Caenorhabditis elegans CELE_ZC506.1 (alpha-1,2-Mannosidase)

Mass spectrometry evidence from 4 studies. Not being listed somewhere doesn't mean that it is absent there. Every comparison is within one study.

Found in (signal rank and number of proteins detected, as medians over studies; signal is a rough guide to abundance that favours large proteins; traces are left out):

young adult — rank 2800 of 5200 (2 studies, 2300 to 3300)
whole animal — rank 3800 of 6000 (1 study)

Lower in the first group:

whole L1 larvae of Caenorhabditis elegans (wild type N2); UV-B (60 mJ/cm2, 6 h) vs mock treatment: 2.2× (n=5)
whole L1 larvae of Caenorhabditis elegans lin-52(n771) mutants; UV-B (60 mJ/cm2, 6 h) vs mock treatment: 3.4× (n=5)